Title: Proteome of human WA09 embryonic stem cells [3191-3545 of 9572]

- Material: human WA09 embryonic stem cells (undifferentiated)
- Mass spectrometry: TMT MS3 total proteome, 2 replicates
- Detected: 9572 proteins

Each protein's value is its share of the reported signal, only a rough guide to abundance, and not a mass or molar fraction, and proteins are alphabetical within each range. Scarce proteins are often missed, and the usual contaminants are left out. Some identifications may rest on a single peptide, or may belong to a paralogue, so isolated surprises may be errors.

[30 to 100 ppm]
- AAAS – Aladin
- AAK1 – AP2-associated protein kinase 1
- AATF – Protein AATF
- ABCC1 – Multidrug resistance-associated protein 1
- ABR – Active breakpoint cluster region-related protein
- ABRAXAS2 – BRISC complex subunit Abraxas 2
- ACBD6 – Acyl-CoA-binding domain-containing protein 6
- ACSS3 – Acyl-CoA synthetase short-chain family member 3, mitochondrial
- ACTN2 – Alpha-actinin-2
- ACTR10 – Actin-related protein 10
- ACTR1A – Alpha-centractin
- ADA – Adenosine deaminase
- ADGRL2 – Adhesion G protein-coupled receptor L2
- AGRN – Agrin
- AIP – AH receptor-interacting protein
- AK1 – Adenylate kinase isoenzyme 1
- AKR7A2 – Aflatoxin B1 aldehyde reductase member 2
- ALG1 – Chitobiosyldiphosphodolichol beta-mannosyltransferase
- ALMS1 – Centrosome-associated protein ALMS1
- ANKRD28 – Serine/threonine-protein phosphatase 6 regulatory ankyrin repeat subunit A
- ANKRD50 – Ankyrin repeat domain-containing protein 50
- ANO10 – Anoctamin-10
- APLP2 – Amyloid beta precursor like protein 2
- APOL2 – Apolipoprotein L2
- ARF4 – ADP-ribosylation factor 4
- ARFGAP1 – ADP-ribosylation factor GTPase-activating protein 1
- ARG2 – Arginase-2, mitochondrial
- ARHGAP5 – Rho GTPase-activating protein 5
- ARHGEF1 – Rho guanine nucleotide exchange factor 1
- ARL3 – ADP-ribosylation factor-like protein 3
- ARRB2 – Beta-arrestin-2
- ARVCF – Splicing regulator ARVCF
- ATAD2 – ATPase family AAA domain-containing protein 2
- ATAD2B – ATPase family AAA domain-containing protein 2B
- ATG12 – Ubiquitin-like protein ATG12
- ATL3 – Atlastin-3
- ATP6V0A1 – V-type proton ATPase 116 kDa subunit a 1
- BCL9 – B-cell CLL/lymphoma 9 protein
- BLVRB – Flavin reductase (NADPH)
- BOLA2 – BolA-like protein 2
- BRAF – Serine/threonine-protein kinase B-raf
- BRAT1 – Integrator complex assembly factor BRAT1
- BRK1 – Protein BRICK1
- BUB1 – Mitotic checkpoint serine/threonine-protein kinase BUB1
- C2orf49 – Ashwin
- CAMK2B – Calcium/calmodulin-dependent protein kinase type II subunit beta
- CAMSAP2 – Calmodulin-regulated spectrin-associated protein 2
- CAPN5 – Calpain-5
- CASP6 – Caspase-6
- CCDC137 – Coiled-coil domain-containing protein 137
- CCDC51 – Mitochondrial potassium channel
- CCNT1 – Cyclin-T1
- CCZ1B – Vacuolar fusion protein CCZ1 homolog B
- CDC40 – Pre-mRNA-processing factor 17
- CDC42BPA – Serine/threonine-protein kinase MRCK alpha
- CDCA7L – Cell division cycle-associated 7-like protein
- CDK16 – Cyclin-dependent kinase 16
- CENPI – Centromere protein I
- CEP41 – Centrosomal protein of 41 kDa
- CHGB – Secretogranin-1
- CHID1 – Chitinase domain-containing protein 1
- CHTF18 – Chromosome transmission fidelity protein 18 homolog
- CHTOP – Chromatin target of PRMT1 protein
- CIAO2B – Cytosolic iron-sulfur assembly component 2B
- CISD2 – CDGSH iron-sulfur domain-containing protein 2
- CKMT1A – Creatine kinase U-type, mitochondrial
- CLTB – Clathrin light chain B
- CMPK1 – UMP-CMP kinase
- COASY – Bifunctional coenzyme A synthase
- COG2 – Conserved oligomeric Golgi complex subunit 2
- COG4 – Conserved oligomeric Golgi complex subunit 4
- COL18A1 – Collagen alpha-1(XVIII) chain
- COMMD3 – COMM domain-containing protein 3
- COMMD9 – COMM domain-containing protein 9
- CORO1A – Coronin-1A
- COX6C – Cytochrome c oxidase subunit 6C
- CRAT – Carnitine O-acetyltransferase
- CSK – Tyrosine-protein kinase CSK
- CTSA – Lysosomal protective protein
- CYC1 – Cytochrome c1, heme protein, mitochondrial
- CYFIP1 – Cytoplasmic FMR1-interacting protein 1
- DAP – Death-associated protein 1
- DAPK3 – Death-associated protein kinase 3
- DCAKD – Dephospho-CoA kinase domain-containing protein
- DCLK1 – Serine/threonine-protein kinase DCLK1
- DCTPP1 – dCTP pyrophosphatase 1
- DHPS – Deoxyhypusine synthase
- DLG2 – Disks large homolog 2
- DNAAF10 – Dynein axonemal assembly factor 10
- DNAJA3 – DnaJ homolog subfamily A member 3, mitochondrial
- DNAJB5 – DnaJ homolog subfamily B member 5
- DNAJC10 – DnaJ homolog subfamily C member 10
- DPY30 – Protein dpy-30 homolog
- DYNLRB1 – Dynein light chain roadblock-type 1
- ECT2 – Protein ECT2
- EGLN1 – Egl nine homolog 1
- EI24 – Etoposide-induced protein 2.4 homolog
- EIF1AD – Probable RNA-binding protein EIF1AD
- EIF2B3 – Translation initiation factor eIF2B subunit gamma
- EIF4E2 – Eukaryotic translation initiation factor 4E type 2
- EIF4EBP2 – Eukaryotic translation initiation factor 4E-binding protein 2
- EMC8 – ER membrane protein complex subunit 8
- EPHA2 – Ephrin type-A receptor 2
- EPM2AIP1 – EPM2A-interacting protein 1
- ERAP1 – Endoplasmic reticulum aminopeptidase 1
- ERBIN – Erbin
- ERCC3 – General transcription and DNA repair factor IIH helicase/translocase subunit XPB
- EXOSC1 – Exosome complex component CSL4
- F11R – Junctional adhesion molecule A
- F8A1 – 40-kDa huntingtin-associated protein
- FAHD1 – Oxaloacetate tautomerase FAHD1, mitochondrial
- FASTKD2 – FAST kinase domain-containing protein 2, mitochondrial
- FGF2 – Fibroblast growth factor 2
- FHL2 – Four and a half LIM domains protein 2
- FHL3 – Four and a half LIM domains protein 3
- FLAD1 – FAD synthase
- FN3KRP – Ketosamine-3-kinase
- FOXP4 – Forkhead box protein P4
- FSD1 – Fibronectin type III and SPRY domain-containing protein 1
- FUCA2 – Plasma alpha-L-fucosidase
- FYTTD1 – UAP56-interacting factor
- GABARAPL1 – Gamma-aminobutyric acid receptor-associated protein-like 1
- GAP43 – Neuromodulin
- GDE1 – Glycerophosphodiester phosphodiesterase 1
- GINS1 – DNA replication complex GINS protein PSF1
- GIT2 – ARF GTPase-activating protein GIT2
- GNA11 – Guanine nucleotide-binding protein subunit alpha-11
- GNAI3 – Guanine nucleotide-binding protein G(i) subunit alpha-3
- GPATCH1 – G patch domain-containing protein 1
- GPC1 – Glypican-1
- GPM6B – Neuronal membrane glycoprotein M6-b
- GSE1 – Genetic suppressor element 1
- GTPBP6 – Putative GTP-binding protein 6
- GULP1 – PTB domain-containing engulfment adapter protein 1
- HARS2 – Histidine--tRNA ligase, mitochondrial
- HAUS1 – HAUS augmin-like complex subunit 1
- HDDC2 – 5'-deoxynucleotidase HDDC2
- HIP1R – Huntingtin-interacting protein 1-related protein
- HMOX1 – Heme oxygenase 1
- HNRNPH2 – Heterogeneous nuclear ribonucleoprotein H2
- HOMER1 – Homer protein homolog 1
- HOOK1 – Protein Hook homolog 1
- HSPA4L – Heat shock 70 kDa protein 4L
- IGFBP2 – Insulin-like growth factor-binding protein 2
- INPP5F – Phosphatidylinositide phosphatase SAC2
- IRF2BPL – Probable E3 ubiquitin-protein ligase IRF2BPL
- ISG20L2 – Interferon-stimulated 20 kDa exonuclease-like 2
- ITSN2 – Intersectin-2
- JAM3 – Junctional adhesion molecule C
- JARID2 – Protein Jumonji
- KDM2A – Lysine-specific demethylase 2A
- KDM5C – Lysine-specific demethylase 5C
- KIF13B – Kinesin-like protein KIF13B
- KLC2 – Kinesin light chain 2
- LAMA1 – Laminin subunit alpha-1
- LAMTOR3 – Ragulator complex protein LAMTOR3
- LPCAT3 – Lysophospholipid acyltransferase 5
- LRCH2 – Leucine-rich repeat and calponin homology domain-containing protein 2
- LRRFIP2 – Leucine-rich repeat flightless-interacting protein 2
- LSM1 – U6 snRNA-associated Sm-like protein LSm1
- LSM12 – Protein LSM12
- LSM3 – U6 snRNA-associated Sm-like protein LSm3
- LSM7 – U6 snRNA-associated Sm-like protein LSm7
- LYPLA1 – Acyl-protein thioesterase 1
- MAIP1 – m-AAA protease-interacting protein 1, mitochondrial
- MAP2K1 – Dual specificity mitogen-activated protein kinase kinase 1
- MAP2K3 – Dual specificity mitogen-activated protein kinase kinase 3
- MAP2K7 – Dual specificity mitogen-activated protein kinase kinase 7
- MAP3K4 – Mitogen-activated protein kinase kinase kinase 4
- MAP3K7 – Mitogen-activated protein kinase kinase kinase 7
- MAPK3 – Mitogen-activated protein kinase 3
- MAPRE3 – Microtubule-associated protein RP/EB family member 3
- MARK1 – Serine/threonine-protein kinase MARK1
- MARK2 – Serine/threonine-protein kinase MARK2
- MARK3 – MAP/microtubule affinity-regulating kinase 3
- MAST4 – Microtubule-associated serine/threonine-protein kinase 4
- MBOAT7 – Membrane-bound acylglycerophosphatidylinositol O-acyltransferase MBOAT7
- MCM3AP – Germinal-center associated nuclear protein
- MEAK7 – MTOR-associated protein MEAK7
- MECR – Enoyl-[acyl-carrier-protein] reductase, mitochondrial
- MED12 – Mediator of RNA polymerase II transcription subunit 12
- MED4 – Mediator of RNA polymerase II transcription subunit 4
- MED8 – Mediator of RNA polymerase II transcription subunit 8
- MEX3A – RNA-binding protein MEX3A
- MIS18A – Protein Mis18-alpha
- MKRN2 – E3 ubiquitin-protein ligase makorin-2
- MPI – Mannose-6-phosphate isomerase
- MRI1 – Methylthioribose-1-phosphate isomerase
- MRPL17 – Large ribosomal subunit protein bL17m
- MRPL43 – Large ribosomal subunit protein mL43
- MRPL46 – Large ribosomal subunit protein mL46
- MRPL50 – Large ribosomal subunit protein mL50
- MRPS10 – Small ribosomal subunit protein uS10m
- MRPS33 – Small ribosomal subunit protein mS33
- MSH3 – DNA mismatch repair protein Msh3
- MTIF2 – Translation initiation factor IF-2, mitochondrial
- MTIF3 – Translation initiation factor IF-3, mitochondrial
- NAF1 – H/ACA ribonucleoprotein complex non-core subunit NAF1
- NARS2 – Asparaginyl-tRNA synthetase
- NBEA – Neurobeachin
- NCAPG2 – Condensin-2 complex subunit G2
- NCK1 – SH2/SH3 adapter protein NCK1
- NCK2 – Cytoplasmic protein NCK2
- NDUFA5 – NADH dehydrogenase [ubiquinone] 1 alpha subcomplex subunit 5
- NDUFA6 – NADH dehydrogenase [ubiquinone] 1 alpha subcomplex subunit 6
- NDUFA7 – NADH dehydrogenase [ubiquinone] 1 alpha subcomplex subunit 7
- NDUFA8 – NADH dehydrogenase [ubiquinone] 1 alpha subcomplex subunit 8
- NDUFAF4 – NADH dehydrogenase [ubiquinone] 1 alpha subcomplex assembly factor 4
- NDUFC2 – NADH dehydrogenase [ubiquinone] 1 subunit C2
- NDUFS6 – NADH dehydrogenase [ubiquinone] iron-sulfur protein 6, mitochondrial
- NECTIN2 – Nectin-2
- NELFA – Negative elongation factor A
- NF1 – Neurofibromin
- NFYC – Nuclear transcription factor Y subunit gamma
- NIT2 – Omega-amidase NIT2
- NOP9 – Nucleolar protein 9
- NOPCHAP1 – NOP protein chaperone 1
- NSL1 – Kinetochore-associated protein NSL1 homolog
- NT5C3A – Cytosolic 5'-nucleotidase 3A
- NT5C3B – 7-methylguanosine phosphate-specific 5'-nucleotidase
- NUDT1 – Oxidized purine nucleoside triphosphate hydrolase
- NUP58 – Nucleoporin p58/p45
- OCIAD2 – OCIA domain-containing protein 2
- OGFR – Opioid growth factor receptor
- OS9 – Protein OS-9
- OSBPL10 – Oxysterol-binding protein-related protein 10
- OXR1 – Oxidation resistance protein 1
- P3H3 – Prolyl 3-hydroxylase 3
- PALD1 – Paladin
- PALS1 – Protein PALS1
- PANK1 – Pantothenate kinase 1
- PBXIP1 – Pre-B-cell leukemia transcription factor-interacting protein 1
- PCYT2 – Ethanolamine-phosphate cytidylyltransferase
- PDCL – Phosducin-like protein
- PDE12 – 2',5'-phosphodiesterase 12
- PDP1 – [Pyruvate dehydrogenase [acetyl-transferring]]-phosphatase 1, mitochondrial
- PGRMC2 – Membrane-associated progesterone receptor component 2
- PHACTR4 – Phosphatase and actin regulator 4
- PHKB – Phosphorylase b kinase regulatory subunit beta
- PIGT – GPI-anchor transamidase component PIGT
- PINX1 – PIN2/TERF1-interacting telomerase inhibitor 1
- PLGRKT – Plasminogen receptor (KT)
- PMM2 – Phosphomannomutase 2
- POLE3 – DNA polymerase epsilon subunit 3
- POLI – DNA polymerase iota
- POLR3E – DNA-directed RNA polymerase III subunit RPC5
- POMP – Proteasome maturation protein
- POU3F3 – POU domain, class 3, transcription factor 3
- PPP1CA – Serine/threonine-protein phosphatase PP1-alpha catalytic subunit
- PPP2R2B – Serine/threonine-protein phosphatase 2A 55 kDa regulatory subunit B beta isoform
- PPP2R5E – Serine/threonine-protein phosphatase 2A 56 kDa regulatory subunit epsilon isoform
- PPP3CB – Serine/threonine-protein phosphatase 2B catalytic subunit beta isoform
- PPP4R1 – Serine/threonine-protein phosphatase 4 regulatory subunit 1
- PREB – Guanine nucleotide-exchange factor SEC12
- PRKACA – cAMP-dependent protein kinase catalytic subunit alpha
- PRKCD – Protein kinase C delta type
- PRKCI – Protein kinase C iota type
- PRR36 – Proline-rich protein 36
- PSMG2 – Proteasome assembly chaperone 2
- PTP4A1 – Protein tyrosine phosphatase type IVA 1
- PTPRA – Receptor-type tyrosine-protein phosphatase alpha
- PTPRF – Receptor-type tyrosine-protein phosphatase F
- PTPRS – Receptor-type tyrosine-protein phosphatase S
- RAB14 – Ras-related protein Rab-14
- RAB15 – Ras-related protein Rab-15
- RAB23 – Ras-related protein Rab-23
- RAB34 – Ras-related protein Rab-34
- RAB4B – Ras-related protein Rab-4B
- RAB6A – Ras-related protein Rab-6A
- RABL3 – Rab-like protein 3
- RBM42 – RNA-binding protein 42
- RBM45 – RNA-binding protein 45
- RBM8A – RNA-binding protein 8A
- RBSN – Rabenosyn-5
- RCBTB2 – RCC1 and BTB domain-containing protein 2
- RHOG – Rho-related GTP-binding protein RhoG
- RLF – Zinc finger protein Rlf
- ROR2 – Tyrosine-protein kinase transmembrane receptor ROR2
- RP2 – Protein XRP2
- RPL7L1 – Ribosomal protein uL30-like
- RPS27 – Small ribosomal subunit protein eS27
- RRP7A – Ribosomal RNA-processing protein 7 homolog A
- RSRC2 – Arginine/serine-rich coiled-coil protein 2
- RWDD1 – RWD domain-containing protein 1
- SAAL1 – Protein SAAL1
- SAR1B – Small COPII coat GTPase SAR1B
- SC5D – Lathosterol oxidase
- SCO1 – Protein SCO1 homolog, mitochondrial
- SCRN1 – Secernin-1
- SDCBP – Syntenin-1
- SEC22B – Vesicle-trafficking protein SEC22b
- SEC24A – Protein transport protein Sec24A
- SERPINB1 – Leukocyte elastase inhibitor
- SETD1A – Histone-lysine N-methyltransferase SETD1A
- SHC1 – SHC-transforming protein 1
- SHMT1 – Serine hydroxymethyltransferase, cytosolic
- SKP2 – S-phase kinase-associated protein 2
- SLC39A6 – Zinc transporter ZIP6
- SNRPD1 – Small nuclear ribonucleoprotein Sm D1
- SORBS1 – Sorbin and SH3 domain-containing protein 1
- SP1 – Transcription factor Sp1
- SPAG5 – Sperm-associated antigen 5
- SPAST – Spastin
- SPC25 – Kinetochore protein Spc25
- SPRYD4 – SPRY domain-containing protein 4
- SRCAP – Helicase SRCAP
- STAM2 – Signal transducing adapter molecule 2
- STK39 – STE20/SPS1-related proline-alanine-rich protein kinase
- STMN4 – Stathmin-4
- STX5 – Syntaxin-5
- STX8 – Syntaxin-8
- STXBP1 – Syntaxin-binding protein 1
- STXBP4 – Syntaxin-binding protein 4
- SYNRG – Synergin gamma
- TACO1 – Translational activator of cytochrome c oxidase 1
- TADA3 – Transcriptional adapter 3
- TAF9 – Transcription initiation factor TFIID subunit 9
- TAGLN3 – Transgelin-3
- TCEAL1 – Transcription elongation factor A protein-like 1
- TFB2M – Dimethyladenosine transferase 2, mitochondrial
- TIMM9 – Mitochondrial import inner membrane translocase subunit Tim9
- TLE3 – Transducin-like enhancer protein 3
- TMED7 – Transmembrane emp24 domain-containing protein 7
- TMEM109 – Voltage-gated monoatomic cation channel TMEM109
- TMEM263 – Transmembrane protein 263
- TMEM33 – Transmembrane protein 33
- TMF1 – TATA element modulatory factor
- TRABD – TraB domain-containing protein
- TSC2 – Tuberin
- TSFM – Elongation factor Ts, mitochondrial
- TTI2 – TELO2-interacting protein 2
- TUBG1 – Tubulin gamma-1 chain
- TUBGCP3 – Gamma-tubulin complex component 3
- UBE2Z – Ubiquitin-conjugating enzyme E2 Z
- UBQLN2 – Ubiquilin-2
- UBR1 – E3 ubiquitin-protein ligase UBR1
- UCK2 – Uridine-cytidine kinase 2
- UIMC1 – BRCA1-A complex subunit RAP80
- UTP3 – Something about silencing protein 10
- VAV2 – Guanine nucleotide exchange factor VAV2
- VPS16 – Vacuolar protein sorting-associated protein 16 homolog
- VPS35L – VPS35 endosomal protein-sorting factor-like
- VPS51 – Vacuolar protein sorting-associated protein 51 homolog
- VSNL1 – Visinin-like protein 1
- WASHC4 – WASH complex subunit 4
- WDR19 – WD repeat-containing protein 19
- WDR6 – tRNA (34-2'-O)-methyltransferase regulator WDR6
- WRN – Bifunctional 3'-5' exonuclease/ATP-dependent helicase WRN
- XRN1 – 5'-3' exoribonuclease 1
- ZFP91 – E3 ubiquitin-protein ligase ZFP91
- ZNF22 – Zinc finger protein 22
- ZNF318 – Zinc finger protein 318
- ZNF598 – E3 ubiquitin-protein ligase ZNF598
- ZNF687 – Zinc finger protein 687
- ZWILCH – Protein zwilch homolog